Gm45837, Phosphodiesterase, Mus musculus [F7D3W5]

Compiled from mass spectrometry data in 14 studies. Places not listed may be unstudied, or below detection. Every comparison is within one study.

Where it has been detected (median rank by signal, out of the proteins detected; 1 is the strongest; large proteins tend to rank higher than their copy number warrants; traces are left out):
- thalamus [no. 710 of 8800 (1 study)]
- blood myeloid cells [no. 710 of 6000 (1 study)]
- circle of Willis [no. 1800 of 4000 (1 study)]
- lineage-negative bone marrow cells [no. 2100 of 4000 (1 study)]
- fibroblasts [no. 3200 of 7900 (1 study)]
- bone marrow inflammatory monocytes [no. 3200 of 6700 (1 study)]
- colon [no. 3900 of 7500 (1 study)]
- ML-1 cells [no. 4000 of 7000 (1 study)]
- B cells [no. 4500 of 7500 (1 study)]

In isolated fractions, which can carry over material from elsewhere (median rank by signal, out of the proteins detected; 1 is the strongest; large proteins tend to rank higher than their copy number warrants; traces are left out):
- bone marrow neutrophils, neutrophil extracellular traps [no. 440 of 4600 (1 study)]
- striatum, synaptosomes [no. 580 of 7800 (1 study)]
- bone marrow neutrophils, neutrophil extracellular traps (Mus musculus with SFTS virus) [no. 660 of 4200 (1 study)]
- brain microvessels, microvascular fragments [no. 1100 of 9100 (1 study)]

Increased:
- TLR9 ligand added vs none, in wild-type B cells stimulated with anti-IgM and anti-CD40 [splenic CD23+ B cells from mice, purified and stimulated in vitro]: 5.6-fold (n=4)
- TLR9 ligand added vs none, in Rock1 knockout B cells stimulated with anti-IgM and anti-CD40 [splenic CD23+ B cells from mice, purified and stimulated in vitro]: 5.5-fold (n=4)
- FOXK1 overexpression vs empty vector, non-stimulated [primary CD4+ T cells from mice transduced with a Foxk1 vector vs primary CD4+ T cells from mice transduced with an empty vector]: 2.2-fold (n=4)

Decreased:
- CD3/CD28 stimulation for 48 h vs not stimulated, Foxk1 knockout [CD8+ T cells from wild-type mice]: 4.8-fold (n=4)